Title: Phosphoacetylglucosamine mutase (PGM3) in Gallus gallus

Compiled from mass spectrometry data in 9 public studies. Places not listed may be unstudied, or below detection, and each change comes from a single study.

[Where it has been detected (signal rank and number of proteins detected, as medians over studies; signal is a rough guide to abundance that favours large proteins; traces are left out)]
embryonic fibroblasts	#420 of 2300 (1 study)
brain	#1100 of 6300 (1 study)
bursa of Fabricius (Gallus gallus with Reticuloendotheliosis virus)	#1300 of 5600 (1 study)
midbrain	#1800 of 5800 (1 study)
chondrogenic micromass culture	#2000 of 5900 (1 study)
liver	#2000 of 5300 (1 study)
DT40 cells	#2500 of 5100 (2 studies, 2200 to 2800)

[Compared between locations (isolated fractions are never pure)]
migrasomes (collagen) vs cell body — Gallus gallus embryo cells — 1.6× lower (n=3)
migrasomes (trypsin) vs cell body — Gallus gallus embryo cells — 2× lower (n=2)